DUF4440 domain-containing protein (CELE_Y105C5B.5), Caenorhabditis elegans [Q9U315]

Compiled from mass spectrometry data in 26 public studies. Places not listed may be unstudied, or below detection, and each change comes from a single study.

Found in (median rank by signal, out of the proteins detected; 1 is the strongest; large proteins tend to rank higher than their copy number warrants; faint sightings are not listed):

- whole organism | rank 490 of 3800 (7 studies, 190 to 2100)
- whole worm | rank 430 of 1400 (1 study)
- whole body | rank 800 of 4700 (7 studies, 190 to 2100)
- whole animal | rank 1000 of 4700 (4 studies, 810 to 2000)
- young adult | rank 1600 of 4900 (1 study)
- gonad | rank 1200 of 2500 (1 study)
- dauer larva | rank 1600 of 3100 (1 study)
- larva | rank 2000 of 3300 (1 study)

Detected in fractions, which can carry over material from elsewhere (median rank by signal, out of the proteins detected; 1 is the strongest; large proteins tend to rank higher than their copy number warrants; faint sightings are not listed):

- whole-animal lysate, soluble fraction | rank 360 of 4000 (1 study)

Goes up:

- adult day 5 vs adult day 1 [single whole adult Caenorhabditis elegans worms]: 3.9x (n=11)
- UV-B (60 mJ/cm2, 6 h) vs mock treatment [whole L1 larvae of Caenorhabditis elegans (wild type N2)]: 2.2x (n=5)
- UV-B (60 mJ/cm2, 6 h) vs mock treatment [whole L1 larvae of Caenorhabditis elegans lin-52(n771) mutants]: 1.9x (n=5)
- daf-2(e1370) vs wild type, both at day 15 of adulthood [whole adult C. elegans worms]: 2.7x (n=4)
- adult day 12 vs adult day 2, both control RNAi [whole adult Caenorhabditis elegans worms fed E. coli HT115]: 1.7x (n=5)
- cisplatin (300 ug/ml, 6 h) vs untreated [1-day-old adult Caenorhabditis elegans wild-type worms]: 1.5x (n=4)

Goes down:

- adult day 10 vs adult day 5 [single whole adult Caenorhabditis elegans worms]: 2x (n=10)
- day 6 vs day 0, wild type [insoluble protein aggregates from Caenorhabditis elegans]: 2.7x (n=3)
- day 15 vs day 1 of adulthood, wild type [whole adult C. elegans worms]: 2.2x (n=4)
- ncl-1 RNAi vs control RNAi at adult day 12 [whole adult Caenorhabditis elegans worms fed E. coli HT115]: 1.5x (n=5)
- vhl-1(ok161) mutant vs wild type [young adult Caenorhabditis elegans worms]: 2.4x (n=3)

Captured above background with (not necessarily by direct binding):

- UFD-3 TurboID pull-down vs no TurboID control [streptavidin pull-downs from Caenorhabditis elegans worms]: quantified only in UFD-3 TurboID (n=3)

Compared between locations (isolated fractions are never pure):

- gonad vs intestine, single-worm tissue [Caenorhabditis elegans]: 4.2x higher (n=6)